RBX1A RING-box protein 1a, Arabidopsis thaliana

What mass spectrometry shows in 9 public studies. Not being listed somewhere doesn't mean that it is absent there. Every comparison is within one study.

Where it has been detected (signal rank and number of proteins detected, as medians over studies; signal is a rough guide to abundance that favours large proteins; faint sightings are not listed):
- root  rank 2900 of 6200 (4 studies, 2700 to 4000)
- whole plant  rank 3800 of 6500 (3 studies, 2200 to 3800)

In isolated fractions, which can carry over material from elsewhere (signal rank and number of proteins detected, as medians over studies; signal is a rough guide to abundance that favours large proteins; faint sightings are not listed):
- cell suspension culture, soluble fraction  rank 580 of 6000 (1 study)

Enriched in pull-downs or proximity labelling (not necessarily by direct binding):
- anti-HA immunoprecipitates from Arabidopsis thaliana seedlings | 3HA-FBW2 pull-down vs Col-0 control | quantified only in FBW2 bait (n=4)
- anti-HA immunoprecipitates from Arabidopsis thaliana seedlings | 3HA-FBW2 pull-down in ago1-27 mutant vs Col-0 control | quantified only in FBW2 in ago1-27 (n=4)